== Amino acids and related amino compounds in fasting blood plasma of normal-weight human adolescents ==

Fasting EDTA plasma was collected from normal-weight American Indian adolescents from southeast Oklahoma. They served as a reference group for a study of obesity, physical activity and blood markers of diabetes risk. A targeted LC-MS/MS panel measured free amino acids and related amino compounds.

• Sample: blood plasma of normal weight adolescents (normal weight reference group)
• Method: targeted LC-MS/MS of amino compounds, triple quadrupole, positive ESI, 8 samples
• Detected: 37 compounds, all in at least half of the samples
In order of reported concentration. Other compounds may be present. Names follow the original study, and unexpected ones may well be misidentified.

1. Glutamine
2. Alanine
3. Glycine
4. Valine
5. Proline
6. Lysine
7. Threonine
8. Leucine
9. Histidine
10. Serine
11. Arginine
12. Tyrosine
13. Isoleucine
14. Tryptophan
15. Glutamic acid
16. Phenylalanine
17. Ornithine
18. Taurine
19. Asparagine
20. Citrulline
21. Hydroxyproline
22. Methionine
23. 2-Aminobutyric acid
24. Cystine
25. Ethanolamine
26. Aspartic acid
27. 3-Methylhistidine
28. beta-Alanine
29. 1-Methylhistidine
30. allo-Isoleucine
31. 3-Aminoisobutyric acid
32. Phosphoethanolamine
33. Hydroxylysine
34. 2-Aminoadipic acid
35. Homocystine
36. Cystathionine
37. 4-Aminobutyric acid

Glutamine, alanine and glycine lead the list, with valine and proline close behind, which is the usual order for fasting human plasma. Cystine sits well down the list, and low readings of this disulfide are often caused by handling and storage rather than biology.